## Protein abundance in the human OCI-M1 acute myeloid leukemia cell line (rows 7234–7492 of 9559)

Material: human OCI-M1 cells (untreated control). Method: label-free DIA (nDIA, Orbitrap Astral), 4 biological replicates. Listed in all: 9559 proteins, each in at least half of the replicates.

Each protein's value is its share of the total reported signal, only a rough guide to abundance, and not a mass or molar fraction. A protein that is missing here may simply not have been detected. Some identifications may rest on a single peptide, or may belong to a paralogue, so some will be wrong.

Rank	Gene	Accession	Protein name	Amount (ppm)	Seen in
7234	RHBDD1	Q8TEB9	Rhomboid-related protein 4	5.7	4/4
7235	SCNM1	Q9BWG6	Sodium channel modifier 1	5.7	4/4
7236	UBALD1	Q8TB05	UBA-like domain-containing protein 1	5.7	4/4
7237	GPATCH2	Q9NW75	G patch domain-containing protein 2	5.7	4/4
7238	MAPK12	P53778	Mitogen-activated protein kinase 12	5.7	4/4
7239	GABPB1	Q06547	GA-binding protein subunit beta-1	5.7	4/4
7240	LRP8	Q14114	Low-density lipoprotein receptor-related protein 8	5.7	4/4
7241	TREX1	Q9NSU2	Three-prime repair exonuclease 1	5.7	4/4
7242	HPGDS	O60760	Hematopoietic prostaglandin D synthase	5.7	4/4
7243	AP5M1	Q9H0R1	AP-5 complex subunit mu-1	5.7	4/4
7244	DOCK1	Q14185	Dedicator of cytokinesis protein 1	5.7	2/4
7245	RABL2A	Q9UBK7	Rab-like protein 2A	5.7	4/4
7246	MFAP4	P55083	Microfibril-associated glycoprotein 4	5.7	4/4
7247	CNST	Q6PJW8	Consortin	5.7	4/4
7248	MTNAP1	Q9BSJ5	Mitochondrial nucleoid-associated protein 1	5.7	4/4
7249	RAB30	Q15771	Ras-related protein Rab-30	5.7	4/4
7250	AIRIM	Q9NX04	AFG2-interacting ribosome maturation factor	5.7	4/4
7251	EPC1	Q9H2F5	Enhancer of polycomb homolog 1	5.7	4/4
7252	INPP5A	Q14642	Inositol polyphosphate-5-phosphatase A	5.7	4/4
7253	ARHGAP19	Q14CB8	Rho GTPase-activating protein 19	5.7	4/4
7254	DONSON	Q9NYP3	Protein downstream neighbor of Son	5.7	4/4
7255	FBXO21	O94952	F-box only protein 21	5.7	4/4
7256	NFAT5	O94916	Nuclear factor of activated T-cells 5	5.7	4/4
7257	ZNF8	P17098	Zinc finger protein 8	5.7	4/4
7258	LYSMD1	Q96S90	LysM and putative peptidoglycan-binding domain-containing protein 1	5.7	4/4
7259	CEP152	O94986	Centrosomal protein of 152 kDa	5.7	4/4
7260	PCTP	Q9UKL6	Phosphatidylcholine transfer protein	5.7	4/4
7261	RINL	Q6ZS11	Ras and Rab interactor-like protein	5.7	4/4
7262	ITGAM	P11215	Integrin alpha-M	5.7	4/4
7263	FOXRED2	Q8IWF2	FAD-dependent oxidoreductase domain-containing protein 2	5.7	4/4
7264	TTC7B	Q86TV6	Tetratricopeptide repeat protein 7B	5.7	4/4
7265	PABIR1	Q96E09	PPP2R1A-PPP2R2A-interacting phosphatase regulator 1	5.6	4/4
7266	GTPBP6	O43824	Putative GTP-binding protein 6	5.6	4/4
7267	CRTC3	Q6UUV7	CREB-regulated transcription coactivator 3	5.6	4/4
7268	VGLL4	Q14135	Transcription cofactor vestigial-like protein 4	5.6	4/4
7269	TMEM128	Q5BJH2	Transmembrane protein 128	5.6	4/4
7270	WDR54	Q9H977	WD repeat-containing protein 54	5.6	4/4
7271	HIP1	O00291	Huntingtin-interacting protein 1	5.6	4/4
7272	ACOT11	Q8WXI4	Acyl-coenzyme A thioesterase 11	5.6	4/4
7273	KMT2C	Q8NEZ4	Histone-lysine N-methyltransferase 2C	5.6	4/4
7274	RBP1	P09455	Retinol-binding protein 1	5.6	4/4
7275	MBIP	Q9NS73	MAP3K12-binding inhibitory protein 1	5.6	4/4
7276	MBP	P02686	Myelin basic protein	5.6	4/4
7277	B3GNTL1	Q67FW5	Queuosine-tRNA galactosyltransferase	5.6	4/4
7278	CYHR1	Q6ZMK1	Cysteine and histidine-rich protein 1	5.6	4/4
7279	WDR24	Q96S15	GATOR2 complex protein WDR24	5.6	4/4
7280	CCDC186	Q7Z3E2	Coiled-coil domain-containing protein 186	5.6	4/4
7281	EMC9	Q9Y3B6	ER membrane protein complex subunit 9	5.6	4/4
7282	ZHX2	Q9Y6X8	Zinc fingers and homeoboxes protein 2	5.6	4/4
7283	DHRSX	Q8N5I4	Polyprenol dehydrogenase	5.6	4/4
7284	SMIM11	P58511	Small integral membrane protein 11	5.6	4/4
7285	ZCCHC2	Q9C0B9	Zinc finger CCHC domain-containing protein 2	5.6	2/4
7286	ENGASE	Q8NFI3	Cytosolic endo-beta-N-acetylglucosaminidase	5.6	4/4
7287	BIRC2	Q13490	Baculoviral IAP repeat-containing protein 2	5.6	4/4
7288	MON1A	Q86VX9	Vacuolar fusion protein MON1 homolog A	5.6	4/4
7289	ZBTB21	Q9ULJ3	Zinc finger and BTB domain-containing protein 21	5.6	4/4
7290	NDST2	P52849	Bifunctional heparan sulfate N-deacetylase/N-sulfotransferase 2	5.6	4/4
7291	POLK	Q9UBT6	DNA polymerase kappa	5.6	4/4
7292	SLC35A2	P78381	UDP-galactose translocator	5.6	4/4
7293	CBFA2T3	O75081	Protein CBFA2T3	5.6	4/4
7294	BRWD3	Q6RI45	Bromodomain and WD repeat-containing protein 3	5.6	4/4
7295	TRMT10A	Q8TBZ6	tRNA methyltransferase 10 homolog A	5.6	4/4
7296	CCDC167	Q9P0B6	Coiled-coil domain-containing protein 167	5.6	4/4
7297	TRNAU1AP	Q9NX07	tRNA selenocysteine 1-associated protein 1	5.6	4/4
7298	SENP6	Q9GZR1	Sentrin-specific protease 6	5.6	4/4
7299	NPEPL1	Q8NDH3	Probable aminopeptidase NPEPL1	5.6	4/4
7300	SLC25A36	Q96CQ1	Solute carrier family 25 member 36	5.6	4/4
7301	ZNF48	Q96MX3	Zinc finger protein 48	5.6	4/4
7302	SPTA1	P02549	Spectrin alpha chain, erythrocytic 1	5.6	4/4
7303	PIK3R5	Q8WYR1	Phosphoinositide 3-kinase regulatory subunit 5	5.6	4/4
7304	CASTOR1	Q8WTX7	Cytosolic arginine sensor for mTORC1 subunit 1	5.6	4/4
7305	B4GALT2	O60909	Beta-1,4-galactosyltransferase 2	5.5	4/4
7306	ALAS1	P13196	5-aminolevulinate synthase, non-specific, mitochondrial	5.5	4/4
7307	RNF24	Q9Y225	RING finger protein 24	5.5	4/4
7308	B4GALT5	O43286	Beta-1,4-galactosyltransferase 5	5.5	4/4
7309	ST3GAL2	Q16842	CMP-N-acetylneuraminate-beta-galactosamide-alpha-2,3-sialyltransferase 2	5.5	4/4
7310	FAM50B	Q9Y247	Protein FAM50B	5.5	4/4
7311	TCAF2	A6NFQ2	TRPM8 channel-associated factor 2	5.5	4/4
7312	SLC39A6	Q13433	Zinc transporter ZIP6	5.5	4/4
7313	CNK3/IPCEF1	G9CGD6	CNK3/IPCEF1 fusion protein	5.5	4/4
7314	MEX3A	A1L020	RNA-binding protein MEX3A	5.5	4/4
7315	DEPDC5	O75140	GATOR1 complex protein DEPDC5	5.5	4/4
7316	TMEM181	Q9P2C4	Transmembrane protein 181	5.5	4/4
7317	TMEM147	Q9BVK8	BOS complex subunit TMEM147	5.5	4/4
7318	ZBTB16	Q05516	Zinc finger and BTB domain-containing protein 16	5.5	4/4
7319	RFESD	Q8TAC1	Rieske domain-containing protein	5.5	4/4
7320	AMN1	Q8IY45	Protein AMN1 homolog	5.5	4/4
7321	DNAJC14	Q6Y2X3	DnaJ homolog subfamily C member 14	5.5	4/4
7322	EPS8L1	Q8TE68	Epidermal growth factor receptor kinase substrate 8-like protein 1	5.5	4/4
7323	STK11	Q15831	Serine/threonine-protein kinase STK11	5.5	4/4
7324	TMEM168	Q9H0V1	Transmembrane protein 168	5.5	4/4
7325	PACC1	Q9H813	Proton-activated chloride channel	5.5	4/4
7326	SP2	Q02086	Transcription factor Sp2	5.5	4/4
7327	EIF2AK3	Q9NZJ5	Eukaryotic translation initiation factor 2-alpha kinase 3	5.5	4/4
7328	TCN1	P20061	Transcobalamin-1	5.5	4/4
7329	PTHLH	P12272	Parathyroid hormone-related protein	5.5	2/4
7330	HPS1	Q92902	BLOC-3 complex member HPS1	5.5	4/4
7331	POC1A	Q8NBT0	POC1 centriolar protein homolog A	5.5	4/4
7332	SPPL2A	Q8TCT8	Signal peptide peptidase-like 2A	5.4	4/4
7333	DBF4	Q9UBU7	Protein DBF4 homolog A	5.4	4/4
7334	PHC1	P78364	Polyhomeotic-like protein 1	5.4	4/4
7335	CIR1	Q86X95	Corepressor interacting with RBPJ 1	5.4	4/4
7336	SCLT1	Q96NL6	Sodium channel and clathrin linker 1	5.4	4/4
7337	HLA-F	P30511	HLA class I histocompatibility antigen, alpha chain F	5.4	4/4
7338	PPP1R12B	O60237	Protein phosphatase 1 regulatory subunit 12B	5.4	4/4
7339	SLC25A37	Q9NYZ2	Mitoferrin-1	5.4	4/4
7340	CREB3L1	Q96BA8	Cyclic AMP-responsive element-binding protein 3-like protein 1	5.4	4/4
7341	PACSIN3	Q9UKS6	Protein kinase C and casein kinase substrate in neurons protein 3	5.4	4/4
7342	PKNOX2	Q96KN3	Homeobox protein PKNOX2	5.4	4/4
7343	ZFP36L1	Q07352	mRNA decay activator protein ZFP36L1	5.4	4/4
7344	TRAPPC6A	O75865	Trafficking protein particle complex subunit 6A	5.4	4/4
7345	FBXO46	Q6PJ61	F-box only protein 46	5.4	4/4
7346	CAMSAP2	Q08AD1	Calmodulin-regulated spectrin-associated protein 2	5.4	4/4
7347	TAF1B	Q53T94	TATA box-binding protein-associated factor RNA polymerase I subunit B	5.4	4/4
7348	TINF2	Q9BSI4	TERF1-interacting nuclear factor 2	5.4	4/4
7349	ANAPC15	P60006	Anaphase-promoting complex subunit 15	5.4	4/4
7350	SUMO3	P55854	Small ubiquitin-related modifier 3	5.4	4/4
7351	RNF166	Q96A37	E3 ubiquitin-protein ligase RNF166	5.4	4/4
7352	PMAIP1	Q13794	Phorbol-12-myristate-13-acetate-induced protein 1	5.4	4/4
7353	CYTH1	Q15438	Cytohesin-1	5.4	4/4
7354	DTNA	Q9Y4J8	Dystrobrevin alpha	5.4	4/4
7355	TSPYL2	Q9H2G4	Testis-specific Y-encoded-like protein 2	5.4	4/4
7356	HRAS	P01112	GTPase HRas	5.4	4/4
7357	PLK4	O00444	Serine/threonine-protein kinase PLK4	5.4	4/4
7358	MMP24OS	A0A0U1RRL7	Protein MMP24OS	5.4	4/4
7359	LYSMD3	Q7Z3D4	LysM and putative peptidoglycan-binding domain-containing protein 3	5.4	4/4
7360	KLHL7	Q8IXQ5	Kelch-like protein 7	5.4	4/4
7361	FEM1B	Q9UK73	Protein fem-1 homolog B	5.4	4/4
7362	JRKL	Q9Y4A0	Jerky protein homolog-like	5.4	4/4
7363	RASA4	O43374	Ras GTPase-activating protein 4	5.4	4/4
7364	EDEM2	Q9BV94	ER degradation-enhancing alpha-mannosidase-like protein 2	5.4	4/4
7365	ACKR1	Q16570	Atypical chemokine receptor 1	5.4	4/4
7366	BORCS8	Q96FH0	BLOC-1-related complex subunit 8	5.4	4/4
7367	RIPOR1	Q6ZS17	Rho family-interacting cell polarization regulator 1	5.4	4/4
7368	PPTC7	Q8NI37	Protein phosphatase PTC7 homolog	5.4	4/4
7369	BICRA	Q9NZM4	BRD4-interacting chromatin-remodeling complex-associated protein	5.4	4/4
7370	PPT2	Q9UMR5	Lysosomal thioesterase PPT2	5.4	4/4
7371	ENPP3	O14638	Ectonucleotide pyrophosphatase/phosphodiesterase family member 3	5.4	4/4
7372	TRAM2	Q15035	Translocating chain-associated membrane protein 2	5.4	4/4
7373	SLC35B1	P78383	Solute carrier family 35 member B1	5.4	4/4
7374	ALDH1L1	O75891	Cytosolic 10-formyltetrahydrofolate dehydrogenase	5.3	4/4
7375	IDO1	P14902	Indoleamine 2,3-dioxygenase 1	5.3	4/4
7376	BIN3	Q9NQY0	Bridging integrator 3	5.3	4/4
7377	MAML1	Q92585	Mastermind-like protein 1	5.3	4/4
7378	PEX10	O60683	Peroxisome biogenesis factor 10	5.3	4/4
7379	ZBTB9	Q96C00	Zinc finger and BTB domain-containing protein 9	5.3	4/4
7380	GAS2L1	Q99501	GAS2-like protein 1	5.3	4/4
7381	GNG7	O60262	Guanine nucleotide-binding protein G(I)/G(S)/G(O) subunit gamma-7	5.3	4/4
7382	MZT2A	Q6P582	Mitotic-spindle organizing protein 2A	5.3	4/4
7383	PCDH11X	Q9BZA7	Protocadherin-11 X-linked	5.3	4/4
7384	RCHY1	Q96PM5	RING finger and CHY zinc finger domain-containing protein 1	5.3	4/4
7385	FBXW8	Q8N3Y1	F-box/WD repeat-containing protein 8	5.3	4/4
7386	SLC2A10	O95528	Solute carrier family 2, facilitated glucose transporter member 10	5.3	4/4
7387	ZNF267	Q14586	Zinc finger protein 267	5.3	4/4
7388	DDI1	Q8WTU0	Protein DDI1 homolog 1	5.3	4/4
7389	PIGN	O95427	GPI ethanolamine phosphate transferase 1	5.3	4/4
7390	B3GNT2	Q9NY97	N-acetyllactosaminide beta-1,3-N-acetylglucosaminyltransferase 2	5.3	4/4
7391	NCALD	P61601	Neurocalcin-delta	5.3	4/4
7392	TMEM59	Q9BXS4	Transmembrane protein 59	5.3	4/4
7393	ISG20	Q96AZ6	Interferon-stimulated gene 20 kDa protein	5.3	4/4
7394	H2BK1	A0A2R8Y619	Histone H2B type 2-K1	5.3	3/4
7395	GNG10	P50151	Guanine nucleotide-binding protein G(I)/G(S)/G(O) subunit gamma-10	5.3	4/4
7396	GBA2	Q9HCG7	Non-lysosomal glucosylceramidase	5.3	4/4
7397	NADK	O95544	NAD kinase	5.3	4/4
7398	HTD2	P86397	Hydroxyacyl-thioester dehydratase type 2, mitochondrial	5.3	4/4
7399	PRG4	Q92954	Proteoglycan 4	5.3	4/4
7400	VEZT	Q9HBM0	Vezatin	5.3	4/4
7401	LMTK2	Q8IWU2	Serine/threonine-protein kinase LMTK2	5.3	4/4
7402	ADIPOR2	Q86V24	Adiponectin receptor protein 2	5.2	4/4
7403	KIAA0586	Q9BVV6	Protein TALPID3	5.2	4/4
7404	MEIS2	O14770	Homeobox protein Meis2	5.2	4/4
7405	BLOC1S6	Q9UL45	Biogenesis of lysosome-related organelles complex 1 subunit 6	5.2	4/4
7406	MLXIP	Q9HAP2	MLX-interacting protein	5.2	4/4
7407	AMH	P03971	Muellerian-inhibiting factor	5.2	4/4
7408	GPN2	Q9H9Y4	GPN-loop GTPase 2	5.2	4/4
7409	ESRRB	O95718	Steroid hormone receptor ERR2	5.2	4/4
7410	ZDHHC18	Q9NUE0	Palmitoyltransferase ZDHHC18	5.2	4/4
7411	TES	Q9UGI8	Testin	5.2	3/4
7412	HDGFL3	Q9Y3E1	Hepatoma-derived growth factor-related protein 3	5.2	4/4
7413	NCKAP1L	P55160	Nck-associated protein 1-like	5.2	4/4
7414	ASTE1	Q2TB18	Single-strand DNA endonuclease ASTE1	5.2	4/4
7415	CSPP1	Q1MSJ5	Centrosome and spindle pole-associated protein 1	5.2	4/4
7416	CCDC61	Q9Y6R9	Centrosomal protein CCDC61	5.2	4/4
7417	TENT5B	Q96A09	Terminal nucleotidyltransferase 5B	5.2	4/4
7418	XYLT2	Q9H1B5	Xylosyltransferase 2	5.2	4/4
7419	PRELID1	Q9Y255	PRELI domain-containing protein 1, mitochondrial	5.2	4/4
7420	PTPRF	P10586	Receptor-type tyrosine-protein phosphatase F	5.2	4/4
7421	USP38	Q8NB14	Ubiquitin carboxyl-terminal hydrolase 38	5.2	4/4
7422	SLC25A46	Q96AG3	Mitochondrial outer membrane protein SLC25A46	5.2	4/4
7423	HTRA1	Q92743	Serine protease HTRA1	5.2	4/4
7424	RPL26L1	Q9UNX3	Ribosomal protein uL24-like	5.2	4/4
7425	RESF1	Q9HCM1	Retroelement silencing factor 1	5.2	4/4
7426	SGO1	Q5FBB7	Shugoshin 1	5.2	4/4
7427	SH3BP5L	Q7L8J4	SH3 domain-binding protein 5-like	5.2	4/4
7428	HACE1	Q8IYU2	E3 ubiquitin-protein ligase HACE1	5.2	4/4
7429	C6orf136	Q5SQH8	Uncharacterized protein C6orf136	5.2	4/4
7430	FAM120C	Q9NX05	Constitutive coactivator of PPAR-gamma-like protein 2	5.2	4/4
7431	BRCA2	P51587	Breast cancer type 2 susceptibility protein	5.2	4/4
7432	CYREN	Q9BWK5	Cell cycle regulator of non-homologous end joining	5.2	4/4
7433	PNMA1	Q8ND90	Paraneoplastic antigen Ma1	5.2	4/4
7434	TIGD2	Q4W5G0	Tigger transposable element-derived protein 2	5.2	4/4
7435	SENP8	Q96LD8	Sentrin-specific protease 8	5.2	4/4
7436	HLA-DMB	P28068	HLA class II histocompatibility antigen, DM beta chain	5.1	4/4
7437	KIFC3	Q9BVG8	Kinesin-like protein KIFC3	5.1	4/4
7438	SLC25A35	Q3KQZ1	Solute carrier family 25 member 35	5.1	4/4
7439	FBXO41	Q8TF61	F-box only protein 41	5.1	4/4
7440	COL1A1	P02452	Collagen alpha-1(I) chain	5.1	4/4
7441	ARHGAP6	O43182	Rho GTPase-activating protein 6	5.1	4/4
7442	LYRM1	O43325	LYR motif-containing protein 1	5.1	4/4
7443	BRF1	Q92994	Transcription factor IIIB 90 kDa subunit	5.1	4/4
7444	MEIS1	O00470	Homeobox protein Meis1	5.1	4/4
7445	IL10RB	Q08334	Interleukin-10 receptor subunit beta	5.1	4/4
7446	PPM1L	Q5SGD2	Protein phosphatase 1L	5.1	4/4
7447	ACAP1	Q15027	Arf-GAP with coiled-coil, ANK repeat and PH domain-containing protein 1	5.1	4/4
7448	TMEM222	Q9H0R3	Transmembrane protein 222	5.1	4/4
7449	KLF3	P57682	Krueppel-like factor 3	5.1	4/4
7450	ZNF277	Q9NRM2	Zinc finger protein 277	5.1	4/4
7451	PITPNM3	Q9BZ71	Membrane-associated phosphatidylinositol transfer protein 3	5.1	3/4
7452	TXNL4B	Q9NX01	Thioredoxin-like protein 4B	5.1	4/4
7453	LAT2	Q9GZY6	Linker for activation of T-cells family member 2	5.1	4/4
7454	ICE1	Q9Y2F5	Little elongation complex subunit 1	5.1	4/4
7455	MINDY4	Q4G0A6	Probable ubiquitin carboxyl-terminal hydrolase MINDY-4	5.1	4/4
7456	CES2	O00748	Cocaine esterase	5.1	4/4
7457	FAM118A	Q9NWS6	Protein FAM118A	5.1	4/4
7458	TCEANC2	Q96MN5	Transcription elongation factor A N-terminal and central domain-containing protein 2	5.1	4/4
7459	KCNAB1	Q14722	Voltage-gated potassium channel subunit beta-1	5.1	4/4
7460	TBL1Y	Q9BQ87	F-box-like/WD repeat-containing protein TBL1Y	5.1	4/4
7461	SREBF2	Q12772	Sterol regulatory element-binding protein 2	5.1	4/4
7462	LTBP4	Q8N2S1	Latent-transforming growth factor beta-binding protein 4	5.1	4/4
7463	TBC1D12	O60347	TBC1 domain family member 12	5.1	4/4
7464	RAB5IF	Q9BUV8	GEL complex subunit OPTI	5.1	4/4
7465	ZNF629	Q9UEG4	Zinc finger protein 629	5.1	4/4
7466	TRAF7	Q6Q0C0	E3 ubiquitin-protein ligase TRAF7	5.1	4/4
7467	SGK3	Q96BR1	Serine/threonine-protein kinase Sgk3	5.1	4/4
7468	TREM2	Q9NZC2	Triggering receptor expressed on myeloid cells 2	5.1	3/4
7469	ZBTB43	O43298	Zinc finger and BTB domain-containing protein 43	5.1	4/4
7470	REC8	O95072	Meiotic recombination protein REC8 homolog	5.1	4/4
7471	ACTMAP	Q5BKX5	Actin maturation protease	5.1	4/4
7472	B4GALT4	O60513	Beta-1,4-galactosyltransferase 4	5	4/4
7473	GPSM2	P81274	G-protein-signaling modulator 2	5	4/4
7474	PLEKHB2	Q96CS7	Pleckstrin homology domain-containing family B member 2	5	4/4
7475	MTCL2	O94964	Microtubule cross-linking factor 2	5	4/4
7476	IKBKE	Q14164	Inhibitor of nuclear factor kappa-B kinase subunit epsilon	5	4/4
7477	ELAPOR2	A8MWY0	Endosome/lysosome-associated apoptosis and autophagy regulator family member 2	5	4/4
7478	SPINDOC	Q9BUA3	Spindlin interactor and repressor of chromatin-binding protein	5	4/4
7479	C2CD3	Q4AC94	C2 domain-containing protein 3	5	4/4
7480	ESCO2	Q56NI9	N-acetyltransferase ESCO2	5	4/4
7481	ANKRD46	Q86W74	Ankyrin repeat domain-containing protein 46	5	4/4
7482	ASB3	Q9Y575	Ankyrin repeat and SOCS box protein 3	5	4/4
7483	PKP4	Q99569	Plakophilin-4	5	4/4
7484	MAP3K5	Q99683	Mitogen-activated protein kinase kinase kinase 5	5	4/4
7485	SNRK	Q9NRH2	SNF-related serine/threonine-protein kinase	5	4/4
7486	KRT10	P13645	Keratin, type I cytoskeletal 10	5	4/4
7487	SETD1B	Q9UPS6	Histone-lysine N-methyltransferase SETD1B	5	4/4
7488	XAF1	Q6GPH4	XIAP-associated factor 1	5	4/4
7489	DNAJB2	P25686	DnaJ homolog subfamily B member 2	5	4/4
7490	GOLGA1	Q92805	Golgin subfamily A member 1	5	4/4
7491	TCTN3	Q6NUS6	Tectonic-3	5	4/4
7492	CHN1	P15882	N-chimaerin	5	4/4